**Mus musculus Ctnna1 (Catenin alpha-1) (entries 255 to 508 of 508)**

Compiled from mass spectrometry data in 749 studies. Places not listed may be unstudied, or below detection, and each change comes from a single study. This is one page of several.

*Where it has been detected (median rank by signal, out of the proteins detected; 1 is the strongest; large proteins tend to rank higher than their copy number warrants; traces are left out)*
urine — rank 1400 of 2000 (1 study)
bone marrow — rank 2900 of 7600 (2 studies)
spinal cord — rank 2000 of 3300 (3 studies, 830 to 2200)
Hoxb8-derived macrophages — rank 2600 of 5100 (2 studies, 2200 to 2900)
bone marrow inflammatory monocytes — rank 2900 of 6700 (1 study)
nucleus accumbens — rank 2100 of 3400 (2 studies, 1000 to 3200)
gastrocnemius muscle — rank 2400 of 4100 (3 studies, 1100 to 2800)
hippocampal CA pyramidal cell layer — rank 2300 of 3800 (1 study)
peritoneal mast cells — rank 2500 of 4700 (1 study)
preCFU-E bone marrow progenitors — rank 2500 of 4400 (1 study)
E0771 cells — rank 2900 of 6000 (1 study)
natural killer cells — rank 2600 of 4600 (2 studies, 2500 to 2700)
quadriceps muscle — rank 2500 of 4200 (2 studies, 2100 to 2900)
blood progenitor cells — rank 3600 of 8300 (1 study)
peritoneal macrophages — rank 3300 of 6800 (1 study)
bone marrow-derived macrophages — rank 3200 of 6200 (7 studies, 1400 to 4300)
lymph node T cells — rank 3400 of 7000 (1 study)
cortex — rank 3100 of 5400 (2 studies, 2300 to 3800)
Neuro-2a cells — rank 3600 of 7200 (2 studies, 3400 to 3900)
macrophages — rank 3200 of 5500 (2 studies, 2900 to 3500)
Th2 cells — rank 3600 of 7200 (2 studies, 3400 to 3900)
blood myeloid cells — rank 3300 of 6000 (1 study)
preMegE bone marrow progenitors — rank 2800 of 4200 (1 study)
B cells — rank 3900 of 7500 (1 study)
Ba/F3 cells — rank 3300 of 5300 (2 studies, 2700 to 3800)
BMA3.1A7 cells — rank 3400 of 5500 (1 study)
activated CD4+ T cells — rank 3100 of 4400 (1 study)
BV-2 cells — rank 3900 of 7100 (2 studies, 2700 to 5100)
CD4+ T cells — rank 3900 of 7200 (2 studies, 3000 to 4900)
J774A.1 cells — rank 3600 of 5900 (1 study)
splenic red pulp macrophages — rank 3800 of 6400 (1 study)
round spermatids — rank 3800 of 6100 (2 studies, 3300 to 4200)
IMG microglial cells — rank 4200 of 7700 (2 studies, 4100 to 4300)
forearm bone — rank 3900 of 6400 (1 study)
pelvis — rank 4000 of 6100 (1 study)
T cells — rank 4500 of 7400 (1 study)
immortalized bone marrow-derived macrophages — rank 4000 of 5700 (2 studies, 3500 to 4400)

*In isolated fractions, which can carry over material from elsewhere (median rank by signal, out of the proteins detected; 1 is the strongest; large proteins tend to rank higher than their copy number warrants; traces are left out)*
dermal microvascular endothelial cells, extracellular vesicles — rank 23 of 3300 (1 study)
TKE2 cells, extracellular vesicles — rank 25 of 1200 (1 study)
4T1 cells, extracellular vesicles — rank 38 of 1100 (1 study)
4T1 cells, microvesicles — rank 26 of 460 (1 study)
embryonic fibroblasts, membranes — rank 88 of 3700 (1 study)
intestinal organoids, mitochondria — rank 75 of 2700 (1 study)
lung, integral membranes — rank 68 of 2200 (1 study)
lung, nuclear extract — rank 130 of 7400 (1 study)
small intestinal epithelial cells, membranes — rank 150 of 6400 (1 study)
epiblast stem cells, chromatin — rank 120 of 4000 (1 study)
iKras PDAC cells, RNA-bound proteins (OOPS interface) — rank 93 of 2200 (1 study)
4T1 cells, small extracellular vesicles — rank 120 of 3300 (2 studies, 41 to 200)
iKras PDAC cells, OOPS organic phase — rank 110 of 2600 (1 study)
pancreatic cancer cells, cell surface — rank 57 of 590 (1 study)
4T1 cells, big extracellular vesicles — rank 61 of 620 (1 study)
pancreas, soluble fraction — rank 160 of 4000 (1 study)
embryonic fibroblasts, chromatin gradient fraction 4 — rank 120 of 1900 (1 study)
lung, soluble fraction — rank 120 of 1900 (1 study)
intestine, integral membranes — rank 140 of 1900 (1 study)
HCA1 hepatocellular carcinoma cells, extracellular vesicles — rank 73 of 560 (1 study)
primary myoblasts, cytoplasm — rank 200 of 3800 (1 study)
lung, insoluble fraction — rank 150 of 2000 (1 study)
embryonic fibroblasts, chromatin gradient fraction 5 — rank 85 of 570 (1 study)
GT1-7 cells, mitochondria — rank 220 of 3400 (1 study)
embryonic stem cells, mitotic chromosomes — rank 210 of 3100 (1 study)
GT1-7 cells, light organelle pellet — rank 230 of 3500 (1 study)
MC3T3-E1 osteoblasts, extracellular vesicles — rank 100 of 650 (1 study)
liver, nuclear extract — rank 320 of 6500 (1 study)
kidney, nuclear extract — rank 340 of 7200 (1 study)
embryonic stem cells, cell surface — rank 130 of 1000 (1 study)
retina outer nuclear layer, outer nuclear layer — rank 250 of 3200 (1 study)
embryonic stem cells, nuclear extract — rank 260 of 3200 (2 studies, 220 to 300)
kidney, integral membranes — rank 190 of 1700 (1 study)
brain microvessels, microvascular fragments — rank 450 of 9100 (1 study)
embryonic stem cells, acid-extracted histones — rank 160 of 1200 (1 study)
urinary bladder, integral membranes — rank 210 of 1800 (1 study)
heart, decellularized extracellular matrix — rank 260 of 2600 (1 study)
MC3T3-E1 cells, matrix vesicles — rank 210 of 1600 (1 study)
brain endothelial cells, culture medium — rank 240 of 2000 (1 study)
brown adipose tissue, mitochondria — rank 350 of 4300 (1 study)
lung, extracellular vesicles — rank 280 of 2600 (1 study)
prostate dorsolateral lobe, extracellular matrix — rank 190 of 1200 (1 study)
placenta, extracellular vesicles — rank 200 of 1200 (1 study)
pluripotent stem cells, chromatin — rank 440 of 5600 (1 study)
frontal cortex, synaptosomes — rank 340 of 3000 (1 study)
early differentiated embryonic stem cells, chromatin — rank 420 of 4200 (1 study)
hepatic stellate cells, membranes — rank 400 of 3900 (1 study)
embryonic stem cells, cytosol — rank 380 of 3300 (1 study)
liver, extracellular matrix — rank 350 of 2800 (1 study)
neocortex, polysomes — rank 300 of 2000 (1 study)
C2C12 cells, cytoplasm — rank 560 of 6900 (1 study)
B16-F1R2 cells, extracellular vesicles — rank 280 of 1500 (1 study)
stem cells, chromatin — rank 470 of 4300 (1 study)
heart, membranes — rank 460 of 3800 (2 studies, 150 to 770)
astrocytes, culture medium — rank 440 of 3400 (1 study)
8661 pancreatic cancer cells, culture medium — rank 390 of 2600 (1 study)
pancreatic cancer cells, culture medium — rank 410 of 2800 (1 study)
retina, membranes — rank 500 of 4200 (1 study)
hepatic stellate cells, cytosol — rank 440 of 3100 (1 study)
heart left ventricle, soluble fraction — rank 490 of 3800 (1 study)
brain, synaptic vesicles — rank 450 of 3100 (1 study)
embryonic stem cells, nucleus — rank 520 of 4200 (3 studies, 470 to 710)
neocortex, 80S ribosomes — rank 380 of 2200 (1 study)
9091 pancreatic cancer cells, culture medium — rank 430 of 2700 (1 study)
small intestinal epithelial cells, cytosol — rank 580 of 4900 (1 study)
heart, mitochondria — rank 380 of 2000 (1 study)
embryonic fibroblasts, chromatin gradient fraction 2 — rank 370 of 1900 (1 study)
brain, membranes — rank 550 of 3900 (3 studies, 470 to 600)
SCLC cells, extracellular vesicles — rank 420 of 2300 (1 study)
primary hepatocytes, insoluble fraction — rank 420 of 2200 (1 study)
C2C12 myotubes, culture medium — rank 320 of 1200 (1 study)
B16-F10 cells, extracellular vesicles — rank 360 of 1500 (1 study)
pancreas, extracellular matrix-enriched fraction — rank 340 of 1200 (1 study)
B16-F1 cells, extracellular vesicles — rank 380 of 1500 (1 study)
brain endothelial cells, extracellular vesicles — rank 720 of 4900 (1 study)
hippocampus, synaptosomes — rank 720 of 5000 (3 studies, 580 to 1300)
reprogrammed hepatocytes, culture medium — rank 440 of 1700 (1 study)
spinal cord, insoluble fraction — rank 680 of 3800 (1 study)
liver, cytoplasm — rank 910 of 6600 (1 study)
embryonic stem cells, chromatin — rank 700 of 3900 (4 studies, 320 to 1300)
forebrain, integral membranes — rank 510 of 1900 (1 study)
striatum, synaptosomes — rank 1000 of 7800 (1 study)
bone marrow, membranes — rank 1100 of 8900 (1 study)
liver, mitochondria — rank 570 of 2200 (1 study)
cerebral cortex, synaptoneurosomes — rank 1200 of 8600 (1 study)
prefrontal cortex, synaptic membranes — rank 710 of 3100 (1 study)
hippocampus, synaptic membranes — rank 740 of 2900 (1 study)
liver, post-nuclear supernatant — rank 870 of 3800 (1 study)
spleen, integral membranes — rank 660 of 2200 (1 study)
cerebral cortex, synaptosomes — rank 1100 of 6400 (2 studies, 860 to 1400)
gonadal white adipocytes, culture medium — rank 1200 of 6900 (1 study)
primary hepatocytes, culture medium — rank 770 of 2900 (1 study)
C2C12 cells, nucleus — rank 1100 of 5800 (1 study)
inferior colliculus, synaptosome-enriched P2 fraction — rank 1400 of 4700 (1 study)
cerebral cortex, cytosol — rank 1900 of 8200 (1 study)
hippocampus, cytosol — rank 1900 of 7800 (1 study)
bone marrow, cytoplasm — rank 1900 of 7300 (1 study)

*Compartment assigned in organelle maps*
plasma membrane — cortical neurons, liver, E14TG2a cells

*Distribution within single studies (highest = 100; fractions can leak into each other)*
blastocyst 100, morula 13, 2-cell embryo 6, 1-cell embryo 6, down to 8-cell embryo 3
glomerular endothelial cells 100, mesangial cells 22, podocytes 16
kidney 100, liver 97, brain 29
intestinal villus 100, intestinal crypt (Paneth cell-enriched) 79, intestinal smooth muscle 21
lung 100, kidney 3, thymus 1, spleen 1
blastocyst 100, late 1-cell embryo 37, late 2-cell embryo 36, morula 35, down to 8-cell embryo 27
cultured microglia 100, microglia 39, BV-2 cells 15
kidney 100, liver 89, brain 57
lung 100, large intestine 68, heart 62, stomach 54, down to skeletal muscle 6
fractions of neural stem cells: nucleus 100, whole 39, cytosol 19
fractions of 4T1 cells: small extracellular vesicles 100, motile vesicles 90, large extracellular vesicles 58, blebbisomes 47, down to 2800 g pellet 38

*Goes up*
LPS + IL-4 stimulation vs naive, in primary B cells from mouse lymph nodes, activated in culture: 3.7x (n=3)
activated vs naive, in primary B cells from mouse lymph nodes: 6.9x (n=3)
LPS and IL-4 (24 h) vs naive, in CD19+ B cells sorted from lymph nodes of adult C57BL/6 mice: 2.4x (n=3)
anti-CD40 + IL-4 (40 h) vs naive, in B cells purified from lymph nodes of adult C57BL/6 mice: 2.9x (n=3)
anti-IgM (40 h) vs naive, in B cells purified from lymph nodes of adult C57BL/6 mice: 5.1x (n=3)
anti-IgM + anti-CD40 (40 h) vs naive, in B cells purified from lymph nodes of adult C57BL/6 mice: 4.9x (n=3)
anti-IgM + anti-CD40 + IL-4 (40 h) vs naive, in B cells purified from lymph nodes of adult C57BL/6 mice: 5.3x (n=3)
anti-IgM + IL-4 (40 h) vs naive, in B cells purified from lymph nodes of adult C57BL/6 mice: 5.1x (n=3)
voluntary wheel running vs sedentary, female mice at ZT4, in biceps femoris muscle of young mice: 1.6x (n=3)
blastocyst vs full-grown oocyte, in blastocysts from C57BL/6J female x PWK/PhJ male mice, cultured in vitro from 8-cell embryos vs full-grown oocytes of C57BL/6J female mice: 8.3x (n=2)
Compound 27 Elovl1 inhibitor (5 days) vs vehicle, in cytoplasmic fraction of bone marrow cells from INR leukemic mice co-cultured with bone marrow endothelial cells: 1.8x (n=3)
Igf2 GGCT motif deletion vs wild type, in C2C12 mouse myoblast cell lysates: 1.5x
CD3/CD28 activation for 48 h vs non-stimulated, empty vector, in primary CD4+ T cells from mice transduced with an empty vector: 1.6x (n=4)
Dot1l knockout vs wild type, in mouse CD8 T cells activated and expanded in culture for 8 days: 1.8x (n=4)
CD3/CD28 stimulation for 48 h vs not stimulated, Foxk1 knockout, in CD8+ T cells from wild-type mice: 2.4x (n=4)
4-hydroxytamoxifen (deletion of endogenous Hdac1/2) vs untreated, in wild-type HDAC1 rescue cells, in acid-extracted histone fraction of mouse Hdac1/2 lox/lox embryonic stem cells stably expressing FLAG-tagged HDAC1: 3.8x (n=4)
Tg-SwDI vs wild type, both placebo treated, in hippocampus of female mice: 1.4x (n=4)
NRF1 knockout vs control, in liver of adult C57BL/6 mice: 3.4x (n=12)
morula vs 8-cell embryo, in mouse oocytes and pre-implantation embryos, zona pellucida removed: 4.1x (n=2)
RNF185 shRNA knockdown vs empty pLKO vector control, in mouse prostate cancer MPC3 cells: 1.9x (n=3)
postnatal day 10 vs day 5, in oocytes isolated from mouse ovaries: 1.5x (n=6)
postnatal day 15 vs day 10, in oocytes isolated from mouse ovaries: 1.8x (n=6)
Psmb7 knockout vs ROSA control knockout, untreated, in RAW264.7-Dox-Cas9 mouse macrophage cells with Cas9 induced by doxycycline: 1.8x (n=3)
Psmb7 knockout vs ROSA control knockout, both stimulated with LPS, in RAW264.7-Dox-Cas9 mouse macrophage cells with Cas9 induced by doxycycline: 1.9x (n=3)
rd10 retinal degeneration vs wild type, in retinas of young adult C57BL/6J mice raised in the dark until P28 then in cyclic light: 1.5x (n=6)
round spermatids vs late diplotene spermatocytes, in sorted male germ cells from mouse testis: 6.2x (n=3)
glutamatergic neuron-specific Fbxo7 knockout vs wild type, in synaptic membrane fraction from striatum of mice: 1.7x (n=3)
hypoxia vs normoxia, wild type, in murine T cells: 1.5x (n=4)
human aromatase overexpression (AROM+) vs wild type, in testis of 11-month-old male mice: 1.8x (n=3)
Mov10l1 conditional knockout vs littermate control, in testes of adult mice: 2.2x (n=5)
NHWD870 (4 mg/kg, 3 weeks) vs untreated, in testis of six-week-old male C57 mice: 1.5x (n=3)

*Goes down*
low-quality vs standard-quality feeder layer, medium at 16 h, in conditioned medium of lethally irradiated mouse 3T3-J2 fibroblast feeder cells: 2.7x (n=3)
high-fat diet vs regular chow diet, 6 months, in aorta of Ldlr-deficient mice: 3.4x (n=4)
rapamycin vs no rapamycin, both with anti-IgM + anti-CD40 + IL-4, in primary B cells from mouse lymph nodes, activated in culture: 1.6x (n=3)
96 h vs 0 h, in mouse embryonic stem cell-derived gastruloids: 1.6x (n=3)
120 h vs 0 h, in mouse embryonic stem cell-derived gastruloids: 1.7x (n=3)
medium from Atg7 knockout adipocytes vs medium from wild type adipocytes, both on high-fat diet, in medium conditioned for 24 h by gonadal white adipose tissue adipocytes from high-fat-diet-fed mice: 2.1x (n=4)
Sindbis-eGFP vector (72 h) vs PBS injection, in organotypic hippocampal slice cultures from C57BL/6 mouse pups: 5.9x (n=6)
Pam3CSK4 (100 ng/mL, 6 h) vs untreated, in immortalized bone-marrow-derived macrophages from mice: 3.5x (n=3)
extracellular Kdo2-lipid A (1 ng/mL, 24 h) vs untreated, in immortalized bone-marrow-derived macrophages from mice: 4.3x (n=3)
transfected Kdo2-lipid A (1 ng/mL, 24 h) vs untreated, in immortalized bone-marrow-derived macrophages from mice: 4.2x (n=3)
Pam3CSK4 priming then transfected Kdo2-lipid A vs untreated, in immortalized bone-marrow-derived macrophages from mice: 3.2x (n=3)
Pam3CSK4 priming then transfected lipid IVa vs untreated, in immortalized bone-marrow-derived macrophages from mice: 3.8x (n=3)
Mycobacterium tuberculosis infection (MOI 5, 24 h) vs uninfected, in J774.2 mouse macrophage cells: 1.6x (n=3)
MYC-driven hepatocellular carcinoma (MYC on) vs normal liver (MYC off), in liver of LAP-tTA/tetO-MYC mice: 2.1x (n=9)
IMT vs vehicle, both on a chow diet, in ultrapure mitochondria isolated from liver of adult male C57BL/6N mice on a chow diet: 1.6x (n=3)
bleomycin vs saline, in Vcan heterozygous mice, in lung tissue of mice: 1.7x (n=3)
bleomycin (21 days) vs PBS, in wild type, in lung of adult C57BL/6J mice: 1.4x (n=3)
Neisseria OMVs (50 µg/mL, 24 h) vs PBS, in mouse macrophages in culture: 1.5x (n=3)
LPS (100 ng/ml, 24 h) vs untrained, in macrophages differentiated in culture from mouse Hoxb8 progenitors with M-CSF: 1.6x (n=4)
poly(I:C) (10 µg/ml, 24 h) vs untrained, in macrophages differentiated in culture from mouse Hoxb8 progenitors with M-CSF: 1.8x (n=4)
CpG vs mock, in MutuDC dendritic cell line from mouse: 1.8x (n=3)
zygotene vs leptotene spermatocytes, in sorted male germ cells from mouse testis: 1.5x (n=3)
corneal abrasion (18 h) vs basal, in Pax6+/- mutant mice, in tears of adult male mice: 1.5x (n=5)

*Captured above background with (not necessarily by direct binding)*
astrocyte TurboID pull-down vs tdTomato control pull-down, both PBS-injected, in streptavidin pull-downs of biotinylated proteins from cortex of adult mice with astrocyte-specific AAV expression: 2.4x (n=3)
astrocyte TurboID pull-down vs tdTomato control pull-down, both LPS-injected, in streptavidin pull-downs of biotinylated proteins from cortex of adult mice with astrocyte-specific AAV expression: 3.8x (n=3)
astrocyte TurboID endfoot pull-down vs tdTomato control pull-down, both PBS-injected, in streptavidin pull-downs of biotinylated proteins from isolated cortical blood vessels of adult mice with astrocyte-specific AAV expression: quantified only in TurboID PBS (n=3)
astrocyte TurboID endfoot pull-down vs tdTomato control pull-down, both LPS-injected, in streptavidin pull-downs of biotinylated proteins from isolated cortical blood vessels of adult mice with astrocyte-specific AAV expression: quantified only in TurboID LPS (n=3)
anti-beta-catenin pull-down vs IgG control pull-down, in wild-type cells, in BCR-ABL1 transformed mouse pre-B leukemia cells expressing Ikzf1 and Ikzf3 (non-targeting control CRISPR), anti-beta-catenin pull-downs vs BCR-ABL1 transformed mouse pre-B leukemia cells expressing Ikzf1 and Ikzf3 (non-targeting control CRISPR), anti-IgG control pull-downs: quantified only in WT beta-catenin IP (n=3)
anti-beta-catenin pull-down vs IgG control pull-down, in Ikzf1/Ikzf3 knockout cells, in BCR-ABL1 transformed mouse pre-B leukemia cells with Ikzf1 and Ikzf3 dual CRISPR knockout, anti-beta-catenin pull-downs vs BCR-ABL1 transformed mouse pre-B leukemia cells with Ikzf1 and Ikzf3 dual CRISPR knockout, anti-IgG control pull-downs: quantified only in KO beta-catenin IP (n=3)
anti-beta-catenin pull-down vs control IgG, in immunoprecipitates from BCR-ABL1-transformed mouse pre-B leukemia cells with inducible beta-catenin stabilization: quantified only in beta-catenin IP (n=3)
BirA*-LSD1 pull-down vs BirA*-NLS, before retinoic acid, in streptavidin pull-downs from mouse embryonic stem cells stably expressing BirA* fusion proteins: 2.2x (n=4)
BirA*-LPP proximity labelling vs BirA* alone, in streptavidin pull-downs of biotinylated proteins from mouse im-PSC-C2 pancreatic fibroblasts: quantified only in LPP bait (n=3)
BirA*-ponsin proximity labelling vs BirA* alone, in streptavidin pull-downs of biotinylated proteins from mouse im-PSC-C2 pancreatic fibroblasts: quantified only in Ponsin bait (n=3)
BirA*-TRIP6 proximity labelling vs BirA* alone, in streptavidin pull-downs of biotinylated proteins from mouse im-PSC-C2 pancreatic fibroblasts: quantified only in TRIP6 bait (n=3)
BirA*-zyxin proximity labelling vs BirA* control, in streptavidin pull-downs of biotinylated proteins from mouse im-PSC-C2 pancreatic fibroblasts: quantified only in Zyxin bait (n=3)
photocatalyst CAT-S labeling vs no-catalyst control, in streptavidin pull-downs of mitochondrial proximity-labeled proteins from dissociated kidney cells of healthy C57BL/6 mice: 2.1x (n=3)
GR ChIP vs IgG ChIP, low-fat diet, in anti-GR chromatin pull-downs from liver of mice on a low-fat diet vs anti-IgG chromatin pull-downs from liver of mice on a low-fat diet: 36x (n=3)
GR ChIP vs IgG ChIP, high-fat diet, in anti-GR chromatin pull-downs from liver of mice on a high-fat diet vs anti-IgG chromatin pull-downs from liver of mice on a high-fat diet: 55x (n=3)
BMAL1 pull-down vs IgG control, ZT4, in chromatin immunoprecipitates from formaldehyde-crosslinked lung of C57BL/6N mice: 2.2x (n=3)
BMAL1 pull-down vs IgG control, ZT7, in chromatin immunoprecipitates from formaldehyde-crosslinked lung of C57BL/6N mice: 2.1x (n=3)
3XFLAG-YAP pull-down vs 3XFLAG-Ruby pull-down, in anti-FLAG pull-downs from conditionally immortalized mouse podocytes (hsMPs) expressing 3XFLAG-tagged protein: quantified only in YAP bait (n=5)
3XFLAG-TAZ pull-down vs 3XFLAG-Ruby pull-down, in anti-FLAG pull-downs from conditionally immortalized mouse podocytes (hsMPs) expressing 3XFLAG-tagged protein: quantified only in TAZ bait (n=5)
wild-type Cplx4 peptide pull-down vs SNARE-binding-deficient mutant Cplx4 peptide pull-down, in Cplx4 peptide affinity purifications from detergent extracts of adult mouse retina: 2.3x (n=6, technical repeats)
R3 peptide pull-down vs A3 control peptide pull-down, in pull-downs with biotinylated peptides from sciatic nerve axoplasm of mice: 11x (n=3)

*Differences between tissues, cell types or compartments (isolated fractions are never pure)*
isolated brain endothelial cells vs full brain tissue, in Mus musculus: 8.3x higher (n=4)
FnBPA5-positive vs FnBPA5-negative regions, in Salmonella-infected cecal mucosa of adult C57BL/6 mice, laser-capture microdissected, day 3 after infection: 2.6x lower (n=4)
GFP-positive interneurons vs GFP-negative cells, both from sham mice, in Mus musculus: 1.7x lower (n=6)
GFP-positive interneurons vs GFP-negative cells, both sham, in Mus musculus: 4.7x lower (n=6)
cTECs vs mTECs, in Mus musculus: 1.4x higher (n=3)
RFP-positive vs reporter-negative cells, in FACS-sorted cells from mouse embryonic stem cell-derived gastruloids: 1.5x higher (n=3)
crypt region (Paneth cell-enriched) vs smooth muscle, in laser-capture microdissected regions of mouse small intestine: 3.8x higher (n=3)
kidney vs brain, in Mus musculus: 3.4x higher (n=2)
kidney vs brain, in Mus musculus: 1.7x higher (n=2)
left atrium vs left ventricle, in heart tissue of mice: 1.7x lower (n=3)
liver vs brain, in Mus musculus: 3.4x higher (n=2)
liver vs brain, in Mus musculus: 1.5x higher (n=2)
lung vs kidney, in Mus musculus: 28x higher (n=3)
lung vs liver, in Mus musculus membranes: 4.2x higher (n=3)
lung vs liver, ZT7, in Mus musculus nuclear extract: 1.6x higher (n=3)
lung vs liver, ZT10, in Mus musculus nuclear extract: 3.1x higher (n=3)
mesangial cells vs endothelial cells, in Mus musculus: 4.5x lower (n=5)
nucleus vs whole cell input, in mouse neural stem cells: 2.6x higher (n=4)
nucleus vs cytosol, in mouse neural stem cells: 5.1x higher (n=4)
podocytes vs endothelial cells, in Mus musculus: 6.3x lower (n=5)
outer nuclear layer vs photoreceptor segments, in control mice, in Mus musculus: 6.1x higher (n=6)
right atrium vs right ventricle, in heart tissue of mice: 1.6x lower (n=3)
epithelial cell-enriched fraction vs whole jejunum tissue, in Mus musculus: 1.7x higher (n=9)

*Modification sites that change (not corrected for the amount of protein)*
S44 phosphorylation (P26231): etoposide (0.5 µM, 4 h) vs untreated, in mouse embryonic stem cells grown in SILAC medium: 1.9x higher (n=2)
S655 phosphorylation (P26231): HBSS starvation (1 h) vs fed DMEM, in ULK1-re-expressing cells, in ULK1/ULK2 double knockout mouse embryonic fibroblasts: 2.6x lower (n=5)
S655 phosphorylation (P26231): 450 mOsm/l medium vs 350 mOsm/l control, both at 37 °C, in quiescent primary lung fibroblasts from mice, grown to confluence in culture: 1.3x higher (n=2)
S690 phosphorylation (P26231): human ULK1 re-expression vs vector control, both starved in HBSS, in ULK1/ULK2 double knockout mouse embryonic fibroblasts: 5.8x higher (n=5)
S690 phosphorylation (P26231): day 3 vs day 1 after plating, Erk1 R84H, in mouse NIH3T3 cell clones stably expressing human Erk1: 4x higher (n=3)
T654 phosphorylation (P26231): HBSS starvation (1 h) vs fed DMEM, in ULK1-re-expressing cells, in ULK1/ULK2 double knockout mouse embryonic fibroblasts: 2.5x lower (n=5)
Y177 phosphotyrosine (P26231): Fgfr2 lacking exon 18 vs full-length Fgfr2, in mouse NMuMG mammary epithelial cells stably expressing the indicated construct: 4.2x lower (n=3)
Y237 phosphotyrosine (P26231): Fgfr2 lacking exon 18 vs full-length Fgfr2, in mouse NMuMG mammary epithelial cells stably expressing the indicated construct: quantified only in Fgfr2-FL (n=3)
Y419 phosphotyrosine (P26231): Fgfr2 lacking exon 18 vs full-length Fgfr2, in mouse NMuMG mammary epithelial cells stably expressing the indicated construct: 4.1x lower (n=3)
Y619 phosphotyrosine (P26231): Fgfr2 lacking exon 18 vs full-length Fgfr2, in mouse NMuMG mammary epithelial cells stably expressing the indicated construct: 8.4x lower (n=3)